# Bile acids in the liver of one-day-old C57BL/6 mice

Livers were taken from suckling C57BL/6J mouse pups about a day after birth, after they had fed on breast milk, and bile acids were measured with a targeted LC-MS/MS kit. Mice make muricholic acids as primary bile acids in addition to cholic and chenodeoxycholic acid, and they conjugate bile acids mainly with taurine. Secondary bile acids such as deoxycholic, lithocholic, hyodeoxycholic and omega-muricholic acid are produced by gut bacteria and reach the liver through enterohepatic circulation. In this study, liver bile acids were used as a stand-in for those in the small intestine during microbiota colonisation.

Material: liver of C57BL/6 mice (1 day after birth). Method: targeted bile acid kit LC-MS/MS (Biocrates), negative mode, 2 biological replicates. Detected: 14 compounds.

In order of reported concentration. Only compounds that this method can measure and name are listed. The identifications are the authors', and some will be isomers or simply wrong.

| Rank | Compound | Found in |
| --- | --- | --- |
| 1 | Tauromuricholic acid | 2/2 |
| 2 | Taurochenodeoxycholic acid | 2/2 |
| 3 | beta-Muricholic acid | 2/2 |
| 4 | Tauroursodeoxycholic acid | 2/2 |
| 5 | Cholic acid | 2/2 |
| 6 | alpha-Muricholic acid | 2/2 |
| 7 | Chenodeoxycholic acid | 2/2 |
| 8 | Deoxycholic acid | 2/2 |
| 9 | Glycocholic acid | 2/2 |
| 10 | Glycochenodeoxycholic acid | 2/2 |
| 11 | Taurolithocholic acid | 2/2 |
| 12 | Hyodeoxycholic acid | 2/2 |
| 13 | Taurodeoxycholic acid | 2/2 |
| 14 | omega-Muricholic acid | 1/2 |

Taurine-conjugated primary bile acids, above all tauromuricholic and taurochenodeoxycholic acid, make up most of the measured pool. Bacterially derived secondary bile acids such as deoxycholic, hyodeoxycholic and omega-muricholic acid are present only at trace levels, which fits a gut that has only just begun to be colonised. Glycine conjugates are also minor, as expected in mice.